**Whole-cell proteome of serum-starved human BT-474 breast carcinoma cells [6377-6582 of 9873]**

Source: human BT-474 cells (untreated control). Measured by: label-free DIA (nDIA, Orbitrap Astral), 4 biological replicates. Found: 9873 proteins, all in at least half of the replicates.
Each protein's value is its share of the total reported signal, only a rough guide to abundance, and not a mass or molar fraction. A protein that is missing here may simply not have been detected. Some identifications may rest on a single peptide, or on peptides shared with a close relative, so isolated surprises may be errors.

Symbol,Description,Abundance (ppm),Detected in
MIS18BP1,Mis18-binding protein 1,10,4/4
TSPAN13,Tetraspanin-13,10,4/4
TBL1Y,F-box-like/WD repeat-containing protein TBL1Y,10,4/4
ASH1L,Histone-lysine N-methyltransferase ASH1L,10,4/4
HPS3,BLOC-2 complex member HPS3,10,4/4
SYDE1,Rho GTPase-activating protein SYDE1,10,4/4
ZNF316,Zinc finger protein 316,10,4/4
NSMCE2,E3 SUMO-protein ligase NSE2,10,4/4
HDAC4,Histone deacetylase 4,10,4/4
RUSC1,AP-4 complex accessory subunit RUSC1,10,4/4
PHRF1,PHD and RING finger domain-containing protein 1,10,4/4
ODF2,Outer dense fiber protein 2,10,4/4
BRPF3,Bromodomain and PHD finger-containing protein 3,10,4/4
TLK2,Serine/threonine-protein kinase tousled-like 2,10,4/4
ATF7,Cyclic AMP-dependent transcription factor ATF-7,10,4/4
RIGI,Antiviral innate immune response receptor RIG-I,10,4/4
DENND11,DENN domain-containing protein 11,10,4/4
IRX4,Iroquois-class homeodomain protein IRX-4,10,4/4
SC5D,Lathosterol oxidase,10,4/4
RET,Proto-oncogene tyrosine-protein kinase receptor Ret,10,4/4
DCAF6,DDB1- and CUL4-associated factor 6,10,4/4
KDM4A,Lysine-specific demethylase 4A,10,4/4
PARVB,Beta-parvin,10,4/4
CLCA2,Calcium-activated chloride channel regulator 2,10,4/4
PAPOLG,Poly(A) polymerase gamma,10,4/4
C1GALT1,Glycoprotein-N-acetylgalactosamine 3-beta-galactosyltransferase 1,10,4/4
ELF2,ETS-related transcription factor Elf-2,10,4/4
ATP13A3,Polyamine-transporting ATPase 13A3,10,4/4
BRCA1,Breast cancer type 1 susceptibility protein,10,4/4
TDRD3,Tudor domain-containing protein 3,10,4/4
METTL18,Histidine protein methyltransferase 1 homolog,10,4/4
GRHL1,Grainyhead-like protein 1 homolog,10,4/4
DIP2C,Disco-interacting protein 2 homolog C,10,4/4
LMBRD2,G-protein coupled receptor-associated protein LMBRD2,10,4/4
EPHA1,Ephrin type-A receptor 1,10,4/4
RHOB,Rho-related GTP-binding protein RhoB,10,4/4
GNG4,Guanine nucleotide-binding protein G(I)/G(S)/G(O) subunit gamma-4,10,4/4
ZNF787,Zinc finger protein 787,10,4/4
GMIP,GEM-interacting protein,10,4/4
ATN1,Atrophin-1,10,4/4
LYRM7,Complex III assembly factor LYRM7,10,4/4
LARP1B,La-related protein 1B,10,4/4
CWF19L2,CWF19-like protein 2,10,4/4
CRIPT,Cysteine-rich PDZ-binding protein,10,4/4
MOB3A,MOB kinase activator 3A,10,4/4
NUDT22,Uridine diphosphate glucose pyrophosphatase NUDT22,10,4/4
OSTM1,Osteopetrosis-associated transmembrane protein 1,10,4/4
CENPI,Centromere protein I,10,4/4
POMGNT1,"Protein O-linked-mannose beta-1,2-N-acetylglucosaminyltransferase 1",10,4/4
RASA2,Ras GTPase-activating protein 2,10,4/4
MED13,Mediator of RNA polymerase II transcription subunit 13,10,4/4
HYCC1,Hyccin,10,4/4
PDLIM4,PDZ and LIM domain protein 4,10,4/4
CHCHD10,"Coiled-coil-helix-coiled-coil-helix domain-containing protein 10, mitochondrial",10,4/4
AP4E1,AP-4 complex subunit epsilon-1,10,4/4
AP5M1,AP-5 complex subunit mu-1,10,4/4
SEPTIN5,Septin-5,10,4/4
RECQL4,ATP-dependent DNA helicase Q4,10,4/4
ZNF362,Zinc finger protein 362,10,4/4
MGAT4B,"Alpha-1,3-mannosyl-glycoprotein 4-beta-N-acetylglucosaminyltransferase B",10,4/4
GFER,FAD-linked sulfhydryl oxidase ALR,10,4/4
ISG15,Ubiquitin-like protein ISG15,10,4/4
MORC3,MORC family CW-type zinc finger protein 3,9.9,4/4
PSMB10,Proteasome subunit beta type-10,9.9,4/4
GLCE,D-glucuronyl C5-epimerase,9.9,4/4
NEK6,Serine/threonine-protein kinase Nek6,9.9,4/4
SIGMAR1,Sigma non-opioid intracellular receptor 1,9.9,4/4
ZCCHC10,Zinc finger CCHC domain-containing protein 10,9.9,4/4
CENPH,Centromere protein H,9.9,4/4
C2orf76,UPF0538 protein C2orf76,9.9,4/4
FAM8A1,Protein FAM8A1,9.9,4/4
TRNAU1AP,tRNA selenocysteine 1-associated protein 1,9.9,4/4
FIG4,Polyphosphoinositide phosphatase,9.9,4/4
PRR14,Proline-rich protein 14,9.8,4/4
HAUS1,HAUS augmin-like complex subunit 1,9.8,4/4
PTPRS,Receptor-type tyrosine-protein phosphatase S,9.8,4/4
FASTKD1,"FAST kinase domain-containing protein 1, mitochondrial",9.8,4/4
CAMSAP2,Calmodulin-regulated spectrin-associated protein 2,9.8,4/4
RBFA,"Putative ribosome-binding factor A, mitochondrial",9.8,4/4
ZSCAN18,Zinc finger and SCAN domain-containing protein 18,9.8,4/4
KCNJ11,ATP-sensitive inward rectifier potassium channel 11,9.8,4/4
TTF2,Transcription termination factor 2,9.8,4/4
ANAPC15,Anaphase-promoting complex subunit 15,9.8,4/4
DCX,Neuronal migration protein doublecortin,9.8,4/4
TXNDC15,Thioredoxin domain-containing protein 15,9.8,4/4
RUNDC1,RUN domain-containing protein 1,9.8,4/4
CCDC174,Coiled-coil domain-containing protein 174,9.8,4/4
ZNF98,Zinc finger protein 98,9.8,4/4
NUDT18,8-oxo-dGDP phosphatase NUDT18,9.8,4/4
CHGA,Chromogranin-A,9.8,4/4
GATAD1,GATA zinc finger domain-containing protein 1,9.8,4/4
CD320,CD320 antigen,9.8,4/4
MAPRE3,Microtubule-associated protein RP/EB family member 3,9.8,4/4
GMEB1,Glucocorticoid modulatory element-binding protein 1,9.7,4/4
KAT14,Cysteine-rich protein 2-binding protein,9.7,4/4
PAG1,Phosphoprotein associated with glycosphingolipid-enriched microdomains 1,9.7,4/4
TMCC1,Transmembrane and coiled-coil domains protein 1,9.7,4/4
ZNF8,Zinc finger protein 8,9.7,4/4
WDR7,WD repeat-containing protein 7,9.7,4/4
REL,Proto-oncogene c-Rel,9.7,4/4
RAB11FIP5,Rab11 family-interacting protein 5,9.7,4/4
TADA3,Transcriptional adapter 3,9.7,4/4
RSBN1,Lysine-specific demethylase 9,9.7,4/4
CCDC71,Coiled-coil domain-containing protein 71,9.7,4/4
ISG20L2,Interferon-stimulated 20 kDa exonuclease-like 2,9.7,4/4
POLE2,DNA polymerase epsilon subunit 2,9.7,4/4
MCRS1,Microspherule protein 1,9.7,4/4
EFNB1,Ephrin-B1,9.7,4/4
TIMP3,Metalloproteinase inhibitor 3,9.7,4/4
HMGN2,Non-histone chromosomal protein HMG-17,9.7,4/4
RLF,Zinc finger protein Rlf,9.7,4/4
SCAI,Protein SCAI,9.7,4/4
GPATCH11,G patch domain-containing protein 11,9.7,4/4
ALKBH2,DNA oxidative demethylase ALKBH2,9.7,4/4
MIF4GD,MIF4G domain-containing protein,9.7,4/4
MSL3,MSL complex subunit 3,9.7,4/4
FOXJ3,Forkhead box protein J3,9.7,4/4
PLD2,Phospholipase D2,9.7,4/4
HMGXB4,HMG domain-containing protein 4,9.7,4/4
MTMR9,Myotubularin-related protein 9,9.7,4/4
SPATA33,Spermatogenesis-associated protein 33,9.6,4/4
CRACDL,CRACD-like protein,9.6,4/4
IL1RN,Interleukin-1 receptor antagonist protein,9.6,4/4
SCAMP4,Secretory carrier-associated membrane protein 4,9.6,4/4
TBXT,T-box transcription factor T,9.6,4/4
CXXC5,CXXC-type zinc finger protein 5,9.6,4/4
ING1,Inhibitor of growth protein 1,9.6,4/4
AGFG2,Arf-GAP domain and FG repeat-containing protein 2,9.6,4/4
UHRF2,E3 ubiquitin-protein ligase UHRF2,9.6,4/4
KIF4B,Chromosome-associated kinesin KIF4B,9.6,3/4
FHIP1A,FHF complex subunit HOOK-interacting protein 1A,9.6,4/4
UST,Uronyl 2-sulfotransferase,9.6,4/4
FGD4,"FYVE, RhoGEF and PH domain-containing protein 4",9.6,4/4
CMTM3,CKLF-like MARVEL transmembrane domain-containing protein 3,9.6,4/4
RAD51,DNA repair protein RAD51 homolog 1,9.6,4/4
HIPK1,Homeodomain-interacting protein kinase 1,9.6,4/4
ZNF48,Zinc finger protein 48,9.5,4/4
RNF26,E3 ubiquitin-protein ligase RNF26,9.5,4/4
ST7,Suppressor of tumorigenicity 7 protein,9.5,4/4
ING3,Inhibitor of growth protein 3,9.5,4/4
MMADHC,Cobalamin trafficking protein CblD,9.5,4/4
POP5,Ribonuclease P/MRP protein subunit POP5,9.5,4/4
FKBP7,Peptidyl-prolyl cis-trans isomerase FKBP7,9.5,4/4
CAMKK1,Calcium/calmodulin-dependent protein kinase kinase 1,9.5,4/4
TUFT1,Tuftelin,9.5,4/4
XRCC3,DNA repair protein XRCC3,9.5,4/4
FBXO9,F-box only protein 9,9.5,4/4
RGS3,Regulator of G-protein signaling 3,9.5,4/4
ZMYM1,Zinc finger MYM-type protein 1,9.5,4/4
FRRS1,Ferric-chelate reductase 1,9.5,4/4
HGF,Hepatocyte growth factor,9.5,4/4
FRA10AC1,Protein FRA10AC1,9.5,4/4
RHBDF1,Inactive rhomboid protein 1,9.5,4/4
NHLRC3,NHL repeat-containing protein 3,9.5,4/4
DOCK11,Dedicator of cytokinesis protein 11,9.5,4/4
PLEK2,Pleckstrin-2,9.5,4/4
TMEM54,Transmembrane protein 54,9.5,4/4
SMIM10L1,Small integral membrane protein 10-like protein 1,9.5,4/4
MBP,Myelin basic protein,9.5,4/4
HSPB6,Heat shock protein beta-6,9.5,4/4
ZNF813,Zinc finger protein 813,9.5,4/4
SLC35A3,UDP-N-acetylglucosamine transporter,9.4,4/4
RNASEL,2-5A-dependent ribonuclease,9.4,4/4
MED9,Mediator of RNA polymerase II transcription subunit 9,9.4,4/4
BUB1,Mitotic checkpoint serine/threonine-protein kinase BUB1,9.4,4/4
YAE1,Protein YAE1 homolog,9.4,4/4
GLUD2,"Glutamate dehydrogenase 2, mitochondrial",9.4,4/4
PIK3CA,"Phosphatidylinositol 4,5-bisphosphate 3-kinase catalytic subunit alpha isoform",9.4,4/4
CGREF1,Cell growth regulator with EF hand domain protein 1,9.4,4/4
TANC2,Protein TANC2,9.4,4/4
PBX1,Pre-B-cell leukemia transcription factor 1,9.4,4/4
NFX1,Transcriptional repressor NF-X1,9.4,4/4
MAPKAP1,Target of rapamycin complex 2 subunit MAPKAP1,9.4,4/4
VRK3,Serine/threonine-protein kinase VRK3,9.4,4/4
BRMS1L,Breast cancer metastasis-suppressor 1-like protein,9.4,4/4
PRMT9,Protein arginine N-methyltransferase 9,9.4,4/4
CADPS2,Calcium-dependent secretion activator 2,9.4,4/4
WDR59,GATOR2 complex protein WDR59,9.4,4/4
TAF1L,Transcription initiation factor TFIID subunit 1-like,9.4,4/4
MAGI3,"Membrane-associated guanylate kinase, WW and PDZ domain-containing protein 3",9.4,4/4
BRPF1,Peregrin,9.4,4/4
HAUS3,HAUS augmin-like complex subunit 3,9.4,4/4
ZNF281,Zinc finger protein 281,9.4,4/4
POM121,Nuclear envelope pore membrane protein POM 121,9.3,4/4
PAN2,PAN2-PAN3 deadenylation complex catalytic subunit PAN2,9.3,4/4
SESN3,Sestrin-3,9.3,4/4
ST7L,Suppressor of tumorigenicity 7 protein-like,9.3,4/4
RB1CC1,RB1-inducible coiled-coil protein 1,9.3,4/4
TNRC6C,Trinucleotide repeat-containing gene 6C protein,9.3,4/4
AHR,Aryl hydrocarbon receptor,9.3,4/4
TYSND1,Peroxisomal leader peptide-processing protease,9.3,4/4
RBBP8,DNA endonuclease RBBP8,9.3,4/4
NTAQ1,Protein N-terminal glutamine amidohydrolase,9.3,4/4
MME,Neprilysin,9.3,4/4
CACUL1,CDK2-associated and cullin domain-containing protein 1,9.3,4/4
CDH4,Cadherin-4,9.3,3/4
SUPT20H,Transcription factor SPT20 homolog,9.3,4/4
ARHGEF10,Rho guanine nucleotide exchange factor 10,9.3,4/4
LIMS2,LIM and senescent cell antigen-like-containing domain protein 2,9.3,4/4
UTP23,rRNA-processing protein UTP23 homolog,9.3,4/4
MAGED4,Melanoma-associated antigen D4,9.3,4/4
CHML,Rab proteins geranylgeranyltransferase component A 2,9.3,4/4
SMPDL3B,Acid sphingomyelinase-like phosphodiesterase 3b,9.3,4/4
PGM5,Phosphoglucomutase-like protein 5,9.3,4/4
TUBGCP6,Gamma-tubulin complex component 6,9.3,4/4
SYTL2,Synaptotagmin-like protein 2,9.3,4/4